**Human plasma lipids 2 hours after a borage oil (gamma-linolenic acid) meal compared with a control fat meal**

Healthy adults ate, on separate days in a blinded crossover design, a test meal made with borage oil, which is rich in gamma-linolenic acid (GLA, 18:3n-6), or with a control fat blend of corn, safflower, sunflower and olive oils. Plasma taken 2 hours after each meal was compared. Lipids were measured by reversed-phase LC-MS on a QTOF instrument in positive mode and quantified against internal standards.

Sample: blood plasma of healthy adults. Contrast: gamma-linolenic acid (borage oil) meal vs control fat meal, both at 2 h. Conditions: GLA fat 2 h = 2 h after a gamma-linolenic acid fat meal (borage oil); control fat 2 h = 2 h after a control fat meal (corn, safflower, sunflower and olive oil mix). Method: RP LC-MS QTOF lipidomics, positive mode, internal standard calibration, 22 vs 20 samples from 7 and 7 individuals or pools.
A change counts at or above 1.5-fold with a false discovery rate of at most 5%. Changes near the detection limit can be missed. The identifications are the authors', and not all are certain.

Of 258 compounds compared, 20 were higher and none lower in “GLA fat 2 h” than in “control fat 2 h”.

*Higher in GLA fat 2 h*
Name	Fold change	Same direction in	q
TG 54:8	47×	22/22	0.0002
TG 48:6	17×	22/22	0.008
TG 60:6	9×	22/22	0.0008
TG 60:5	8.4×	22/22	0.001
TG 58:4	8.3×	22/22	0.0002
DG 36:5	8×	22/22	0.009
TG 60:4	6.7×	22/22	0.001
TG 52:6	6.4×	22/22	0.008
TG 48:5	6.1×	22/22	0.009
TG 58:5	5.9×	22/22	0.0005
TG 54:7	5.5×	22/22	0.008
TG 62:4	4.8×	22/22	0.008
TG 50:5	4.3×	22/22	0.02
TG 52:5	4×	22/22	0.02
TG 62:3	3.4×	21/22	0.02
TG 58:6	2.6×	22/22	0.02
TG 58:3	2.5×	20/22	0.05
TG 56:4	2.3×	21/22	0.02
LPC 18:3	2.2×	22/22	0.008

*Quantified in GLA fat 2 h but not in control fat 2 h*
Name	Replicates detected
TG 64:4	20/22

Nearly all of the increases are in triglycerides, many of them highly unsaturated, such as TG 54:8, which could carry two 18:3 chains and one 18:2 chain. These fit borage oil fatty acids being packed into postprandial lipoproteins, and LPC 18:3 and DG 36:5 also rise. Sum compositions cannot distinguish GLA from alpha-linolenic acid. The 22 and 20 samples are repeat test days from 7 individuals.